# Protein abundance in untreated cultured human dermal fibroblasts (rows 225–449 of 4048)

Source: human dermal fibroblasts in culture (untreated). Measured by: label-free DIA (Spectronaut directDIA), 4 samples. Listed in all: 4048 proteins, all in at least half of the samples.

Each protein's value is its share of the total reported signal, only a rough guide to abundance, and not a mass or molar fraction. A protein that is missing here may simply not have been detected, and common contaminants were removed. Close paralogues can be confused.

| Gene | Accession | Description | Amount (%) |
| --- | --- | --- | --- |
| RPL9 | P32969 | Large ribosomal subunit protein uL6 | 0.069 |
| EEF1G | P26641 | Elongation factor 1-gamma | 0.069 |
| CLIC4 | Q9Y696 | Chloride intracellular channel protein 4 | 0.069 |
| VAPA | Q9P0L0 | Vesicle-associated membrane protein-associated protein A | 0.068 |
| MVP | Q14764 | Major vault protein | 0.068 |
| SAFB | Q15424 | Scaffold attachment factor B1 | 0.068 |
| HMGN1 | P05114 | Non-histone chromosomal protein HMG-14 | 0.067 |
| PRDX3 | P30048 | Thioredoxin-dependent peroxide reductase, mitochondrial | 0.067 |
| FN1 | P02751 | Fibronectin | 0.067 |
| SEPTIN2 | Q15019 | Septin-2 | 0.067 |
| RPSA | P08865 | Small ribosomal subunit protein uS2 | 0.065 |
| TNKS1BP1 | Q9C0C2 | 182 kDa tankyrase-1-binding protein | 0.065 |
| TALDO1 | P37837 | Transaldolase | 0.065 |
| CTSZ | Q9UBR2 | Cathepsin Z | 0.064 |
| MAP1A | P78559 | Microtubule-associated protein 1A | 0.064 |
| CLIC1 | O00299 | Chloride intracellular channel protein 1 | 0.063 |
| RPL29 | P47914 | Large ribosomal subunit protein eL29 | 0.063 |
| XRCC5 | P13010 | X-ray repair cross-complementing protein 5 | 0.062 |
| GANAB | Q14697 | Neutral alpha-glucosidase AB | 0.062 |
| MTPN | P58546 | Myotrophin | 0.062 |
| EZR | P15311 | Ezrin | 0.062 |
| CAVIN3 | Q969G5 | Caveolae-associated protein 3 | 0.062 |
| GDI2 | P50395 | Rab GDP dissociation inhibitor beta | 0.061 |
| RPS23 | P62266 | Small ribosomal subunit protein uS12 | 0.061 |
| NQO1 | P15559 | NAD(P)H dehydrogenase [quinone] 1 | 0.061 |
| ITGB3 | P05106 | Integrin beta-3 | 0.061 |
| LAMP1 | P11279 | Lysosome-associated membrane glycoprotein 1 | 0.06 |
| RPS2 | P15880 | Small ribosomal subunit protein uS5 | 0.059 |
| DYNLRB1 | Q9NP97 | Dynein light chain roadblock-type 1 | 0.059 |
| DBI | P07108 | Acyl-CoA-binding protein | 0.059 |
| HNRNPDL | O14979 | Heterogeneous nuclear ribonucleoprotein D-like | 0.059 |
| ZC2HC1A | H0YAP0 | Zinc finger C2HC domain-containing protein 1A | 0.059 |
| RPL24 | P83731 | Large ribosomal subunit protein eL24 | 0.059 |
| GSTO1 | P78417 | Glutathione S-transferase omega-1 | 0.058 |
| SPTAN1 | Q13813 | Spectrin alpha chain, non-erythrocytic 1 | 0.058 |
| AKR1C1 | Q04828 | Aldo-keto reductase family 1 member C1 | 0.058 |
| CMPK1 | P30085 | UMP-CMP kinase | 0.058 |
| PHB1 | P35232 | Prohibitin 1 | 0.058 |
| GORASP2 | Q9H8Y8 | Golgi reassembly-stacking protein 2 | 0.058 |
| MYL12B/MYL12A | O14950 | Myosin regulatory light chain 12B | 0.057 |
| TPR | P12270 | Nucleoprotein TPR | 0.057 |
| RTN4 | Q9NQC3 | Reticulon-4 | 0.056 |
| CUTA | O60888 | Protein CutA | 0.056 |
| NAP1L4 | Q99733 | Nucleosome assembly protein 1-like 4 | 0.055 |
| RPS3A | P61247 | Small ribosomal subunit protein eS1 | 0.055 |
| HDLBP | Q00341 | Vigilin | 0.055 |
| RPS25 | P62851 | Small ribosomal subunit protein eS25 | 0.054 |
| TLN2 | Q9Y4G6 | Talin-2 | 0.054 |
| YWHAG | P61981 | 14-3-3 protein gamma | 0.054 |
| RBMX | P38159 | RNA-binding motif protein, X chromosome | 0.053 |
| SNRPD3 | P62318 | Small nuclear ribonucleoprotein Sm D3 | 0.053 |
| TMEM119 | Q4V9L6 | Transmembrane protein 119 | 0.053 |
| CLTB | P09497 | Clathrin light chain B | 0.053 |
| PGLS | O95336 | 6-phosphogluconolactonase | 0.053 |
| LIMA1 | Q9UHB6 | LIM domain and actin-binding protein 1 | 0.052 |
| HMGA1 | P17096 | High mobility group protein HMG-I/HMG-Y | 0.052 |
| IQGAP1 | P46940 | Ras GTPase-activating-like protein IQGAP1 | 0.052 |
| RAD23B | P54727 | UV excision repair protein RAD23 homolog B | 0.052 |
| SH3BGRL3 | Q9H299 | SH3 domain-binding glutamic acid-rich-like protein 3 | 0.051 |
| H2AC20 | Q16777 | Histone H2A type 2-C | 0.051 |
| CAPG | P40121 | Macrophage-capping protein | 0.051 |
| ACAT1 | P24752 | Acetyl-CoA acetyltransferase, mitochondrial | 0.051 |
| ILF3 | Q12906 | Interleukin enhancer-binding factor 3 | 0.051 |
| MACROH2A1 | O75367 | Core histone macro-H2A.1 | 0.051 |
| RPL26 | P61254 | Large ribosomal subunit protein uL24 | 0.051 |
| ATOX1 | O00244 | Copper transport protein ATOX1 | 0.05 |
| BAX | Q07812 | Apoptosis regulator BAX | 0.05 |
| YWHAE | P62258 | 14-3-3 protein epsilon | 0.049 |
| GSTP1 | P09211 | Glutathione S-transferase P | 0.049 |
| STAT1 | P42224 | Signal transducer and activator of transcription 1-alpha/beta | 0.049 |
| RAN | P62826 | GTP-binding nuclear protein Ran | 0.048 |
| APEX1 | P27695 | DNA repair nuclease/redox regulator APEX1 | 0.048 |
| RPS4X | P62701 | Small ribosomal subunit protein eS4, X isoform | 0.048 |
| PTBP1 | P26599 | Polypyrimidine tract-binding protein 1 | 0.048 |
| DYNC1I2 | Q13409 | Cytoplasmic dynein 1 intermediate chain 2 | 0.047 |
| CDC37 | Q16543 | Hsp90 co-chaperone Cdc37 | 0.047 |
| HSPA2 | P54652 | Heat shock-related 70 kDa protein 2 | 0.046 |
| SH3KBP1 | Q96B97 | SH3 domain-containing kinase-binding protein 1 | 0.046 |
| TMPO | P42167 | Lamina-associated polypeptide 2, isoforms beta/gamma | 0.046 |
| TPM2 | P07951 | Tropomyosin beta chain | 0.046 |
| RHOA | P61586 | Transforming protein RhoA | 0.046 |
| MTDH | Q86UE4 | Protein LYRIC | 0.046 |
| TBCA | O75347 | Tubulin-specific chaperone A | 0.046 |
| S100A13 | Q99584 | Protein S100-A13 | 0.046 |
| RPS6 | P62753 | Small ribosomal subunit protein eS6 | 0.046 |
| G3BP1 | Q13283 | Ras GTPase-activating protein-binding protein 1 | 0.046 |
| WDR1 | O75083 | WD repeat-containing protein 1 | 0.046 |
| CD59 | P13987 | CD59 glycoprotein | 0.046 |
| YWHAB | P31946 | 14-3-3 protein beta/alpha | 0.045 |
| EIF4B | P23588 | Eukaryotic translation initiation factor 4B | 0.045 |
| CRIP2 | P52943 | Cysteine-rich protein 2 | 0.045 |
| SH3BGRL | O75368 | Adapter SH3BGRL | 0.045 |
| LAMTOR1 | Q6IAA8 | Ragulator complex protein LAMTOR1 | 0.045 |
| UBAP2L | Q14157 | Ubiquitin-associated protein 2-like | 0.045 |
| PAFAH1B2 | P68402 | Platelet-activating factor acetylhydrolase IB subunit alpha2 | 0.045 |
| KPNB1 | Q14974 | Importin subunit beta-1 | 0.045 |
| CSPG4 | Q6UVK1 | Chondroitin sulfate proteoglycan 4 | 0.045 |
| TMOD3 | Q9NYL9 | Tropomodulin-3 | 0.044 |
| RPL38 | P63173 | Large ribosomal subunit protein eL38 | 0.044 |
| JPT2 | Q9H910 | Jupiter microtubule associated homolog 2 | 0.044 |
| YBX3 | P16989 | Y-box-binding protein 3 | 0.044 |
| CDC42 | P60953 | Cell division control protein 42 homolog | 0.044 |
| FAM114A1 | Q8IWE2 | Protein NOXP20 | 0.043 |
| LMNB1 | P20700 | Lamin-B1 | 0.043 |
| TMEM109 | Q9BVC6 | Voltage-gated monoatomic cation channel TMEM109 | 0.043 |
| SNX3 | O60493 | Sorting nexin-3 | 0.043 |
| SERBP1 | Q8NC51 | SERPINE1 mRNA-binding protein 1 | 0.043 |
| TRIM28 | Q13263 | Transcription intermediary factor 1-beta | 0.042 |
| RAB11B | Q15907 | Ras-related protein Rab-11B | 0.042 |
| EIF1 | P41567 | Eukaryotic translation initiation factor 1 | 0.042 |
| PPP1R12A | O14974 | Protein phosphatase 1 regulatory subunit 12A | 0.042 |
| HYOU1 | Q9Y4L1 | Hypoxia up-regulated protein 1 | 0.042 |
| SYNCRIP | O60506 | Heterogeneous nuclear ribonucleoprotein Q | 0.042 |
| RAI14 | Q9P0K7 | Ankycorbin | 0.042 |
| RHOQ | P17081 | Rho-related GTP-binding protein RhoQ | 0.041 |
| AK1 | P00568 | Adenylate kinase isoenzyme 1 | 0.04 |
| RPL17 | P18621 | Large ribosomal subunit protein uL22 | 0.04 |
| KHDRBS1 | Q07666 | KH domain-containing, RNA-binding, signal transduction-associated protein 1 | 0.04 |
| ARPC3 | O15145 | Actin-related protein 2/3 complex subunit 3 | 0.04 |
| SP100 | P23497 | Nuclear autoantigen Sp-100 | 0.04 |
| CHMP4B | Q9H444 | Charged multivesicular body protein 4b | 0.04 |
| SLC25A5 | P05141 | ADP/ATP translocase 2 | 0.04 |
| SLC25A6 | P12236 | ADP/ATP translocase 3 | 0.04 |
| CORO1C | Q9ULV4 | Coronin-1C | 0.039 |
| NUCB2 | P80303 | Nucleobindin-2 | 0.039 |
| HNRNPAB | Q99729 | Heterogeneous nuclear ribonucleoprotein A/B | 0.039 |
| SSB | P05455 | Lupus La protein | 0.039 |
| BCAP31 | P51572 | B-cell receptor-associated protein 31 | 0.039 |
| CLTA | P09496 | Clathrin light chain A | 0.039 |
| SLC1A5 | Q15758 | Neutral amino acid transporter B(0) | 0.039 |
| SEC31A | O94979 | Protein transport protein Sec31A | 0.039 |
| PPP2R1A | P30153 | Serine/threonine-protein phosphatase 2A 65 kDa regulatory subunit A alpha isoform | 0.038 |
| LMCD1 | Q9NZU5 | LIM and cysteine-rich domains protein 1 | 0.038 |
| EDF1 | O60869 | Endothelial differentiation-related factor 1 | 0.038 |
| FUS | P35637 | RNA-binding protein FUS | 0.038 |
| CD99 | P14209 | CD99 antigen | 0.038 |
| PALLD | Q8WX93 | Palladin | 0.038 |
| RPS16 | P62249 | Small ribosomal subunit protein uS9 | 0.038 |
| PABPC1 | P11940 | Polyadenylate-binding protein 1 | 0.038 |
| AK2 | P54819 | Adenylate kinase 2, mitochondrial | 0.038 |
| ARPC1B | O15143 | Actin-related protein 2/3 complex subunit 1B | 0.038 |
| RSU1 | Q15404 | Ras suppressor protein 1 | 0.038 |
| RPL23 | P62829 | Large ribosomal subunit protein uL14 | 0.038 |
| SUMF2 | Q8NBJ7 | Inactive C-alpha-formylglycine-generating enzyme 2 | 0.038 |
| KIF5B | P33176 | Kinesin-1 heavy chain | 0.038 |
| GLRX3 | O76003 | Glutaredoxin-3 | 0.037 |
| SRSF1 | Q07955 | Serine/arginine-rich splicing factor 1 | 0.037 |
| PSMA1 | P25786 | Proteasome subunit alpha type-1 | 0.037 |
| PGD | P52209 | 6-phosphogluconate dehydrogenase, decarboxylating | 0.037 |
| CSRP2 | Q16527 | Cysteine and glycine-rich protein 2 | 0.037 |
| COL6A1 | P12109 | Collagen alpha-1(VI) chain | 0.037 |
| LRP1 | Q07954 | Prolow-density lipoprotein receptor-related protein 1 | 0.037 |
| GNG12 | Q9UBI6 | Guanine nucleotide-binding protein G(I)/G(S)/G(O) subunit gamma-12 | 0.037 |
| NUTF2 | P61970 | Nuclear transport factor 2 | 0.037 |
| COLGALT1 | Q8NBJ5 | Procollagen galactosyltransferase 1 | 0.037 |
| SRPRB | Q9Y5M8 | Signal recognition particle receptor subunit beta | 0.037 |
| REEP5 | Q00765 | Receptor expression-enhancing protein 5 | 0.037 |
| MATR3 | P43243 | Matrin-3 | 0.037 |
| HINT1 | P49773 | Adenosine 5'-monophosphoramidase HINT1 | 0.037 |
| RPL7 | P18124 | Large ribosomal subunit protein uL30 | 0.037 |
| CAPZA1 | P52907 | F-actin-capping protein subunit alpha-1 | 0.037 |
| NAP1L1 | F8W543 | Nucleosome assembly protein 1 like 1 | 0.036 |
| AIMP1 | Q12904 | Aminoacyl tRNA synthase complex-interacting multifunctional protein 1 | 0.036 |
| COL3A1 | P02461 | Collagen alpha-1(III) chain | 0.036 |
| HNRNPA0 | Q13151 | Heterogeneous nuclear ribonucleoprotein A0 | 0.036 |
| UBA1 | P22314 | Ubiquitin-like modifier-activating enzyme 1 | 0.036 |
| NENF | Q9UMX5 | Neudesin | 0.036 |
| FAM83G | A6ND36 | Protein FAM83G | 0.036 |
| RPL10A | P62906 | Large ribosomal subunit protein uL1 | 0.036 |
| XPNPEP1 | Q9NQW7 | Xaa-Pro aminopeptidase 1 | 0.035 |
| SEPTIN9 | Q9UHD8 | Septin-9 | 0.035 |
| HMCN1 | Q96RW7 | Hemicentin-1 | 0.035 |
| ATP5ME | P56385 | ATP synthase F(0) complex subunit e, mitochondrial | 0.035 |
| EIF2S2 | P20042 | Eukaryotic translation initiation factor 2 subunit 2 | 0.035 |
| UQCRB | P14927 | Cytochrome b-c1 complex subunit 7 | 0.035 |
| MDH1 | P40925 | Malate dehydrogenase, cytoplasmic | 0.035 |
| TFG | Q92734 | Protein TFG | 0.035 |
| COX5B | P10606 | Cytochrome c oxidase subunit 5B, mitochondrial | 0.035 |
| MB21D2 | Q8IYB1 | Nucleotidyltransferase MB21D2 | 0.035 |
| GARS1 | P41250 | Glycine--tRNA ligase | 0.035 |
| SARNP | P82979 | SAP domain-containing ribonucleoprotein | 0.035 |
| PDLIM4 | P50479 | PDZ and LIM domain protein 4 | 0.035 |
| THRAP3 | Q9Y2W1 | Thyroid hormone receptor-associated protein 3 | 0.035 |
| SFPQ | P23246 | Splicing factor, proline- and glutamine-rich | 0.034 |
| TUBB2A | Q13885 | Tubulin beta-2A chain | 0.034 |
| SUGP1 | Q8IWZ8 | SURP and G-patch domain-containing protein 1 | 0.034 |
| HNRNPR | O43390 | Heterogeneous nuclear ribonucleoprotein R | 0.034 |
| PLS3 | P13797 | Plastin-3 | 0.034 |
| SH3GL1 | Q99961 | Endophilin-A2 | 0.034 |
| NUDC | Q9Y266 | Nuclear migration protein nudC | 0.034 |
| EIF3A | Q14152 | Eukaryotic translation initiation factor 3 subunit A | 0.033 |
| XRCC6 | P12956 | X-ray repair cross-complementing protein 6 | 0.033 |
| LMNB2 | Q03252 | Lamin-B2 | 0.033 |
| DDX5 | P17844 | Probable ATP-dependent RNA helicase DDX5 | 0.033 |
| AKR1B1 | P15121 | Aldo-keto reductase family 1 member B1 | 0.033 |
| ATP6V1G1 | O75348 | V-type proton ATPase subunit G 1 | 0.033 |
| RSL1D1 | O76021 | Ribosomal L1 domain-containing protein 1 | 0.033 |
| KRAS | P01116 | GTPase KRas | 0.033 |
| ARHGAP1 | Q07960 | Rho GTPase-activating protein 1 | 0.033 |
| PYM1 | Q9BRP8 | Partner of Y14 and mago | 0.033 |
| IKBIP | Q70UQ0 | Inhibitor of nuclear factor kappa-B kinase-interacting protein | 0.033 |
| EEA1 | Q15075 | Early endosome antigen 1 | 0.033 |
| FTL | P02792 | Ferritin light chain | 0.033 |
| RBMS1 | P29558 | RNA-binding motif, single-stranded-interacting protein 1 | 0.033 |
| NIBAN2 | Q96TA1 | Protein Niban 2 | 0.033 |
| THBS1 | P07996 | Thrombospondin-1 | 0.033 |
| VTA1 | Q9NP79 | Vacuolar protein sorting-associated protein VTA1 homolog | 0.033 |
| RPL35A | P18077 | Large ribosomal subunit protein eL33 | 0.032 |
| P4HA1 | P13674 | Prolyl 4-hydroxylase subunit alpha-1 | 0.032 |
| SND1 | Q7KZF4 | Staphylococcal nuclease domain-containing protein 1 | 0.032 |
| U2AF2 | P26368 | Splicing factor U2AF 65 kDa subunit | 0.032 |
| STON2 | A0A3B3IU55 | Stonin-2 | 0.032 |
| CAPRIN1 | Q14444 | Caprin-1 | 0.032 |
| DDOST | P39656 | Dolichyl-diphosphooligosaccharide--protein glycosyltransferase 48 kDa subunit | 0.032 |
| RPS27 | P42677 | Small ribosomal subunit protein eS27 | 0.032 |
| NSFL1C | Q9UNZ2 | NSFL1 cofactor p47 | 0.032 |
| RPS5 | P46782 | Small ribosomal subunit protein uS7 | 0.032 |
| YWHAH | Q04917 | 14-3-3 protein eta | 0.032 |
| CTSK | P43235 | Cathepsin K | 0.031 |
| GLIPR2 | Q9H4G4 | Golgi-associated plant pathogenesis-related protein 1 | 0.031 |
| CIRBP | Q14011 | Cold-inducible RNA-binding protein | 0.031 |
| EIF3G | O75821 | Eukaryotic translation initiation factor 3 subunit G | 0.031 |
| FUBP1 | Q96AE4 | Far upstream element-binding protein 1 | 0.031 |
| RPL13 | P26373 | Large ribosomal subunit protein eL13 | 0.031 |
| PALM2AKAP2 | Q9Y2D5 | PALM2-AKAP2 fusion protein | 0.031 |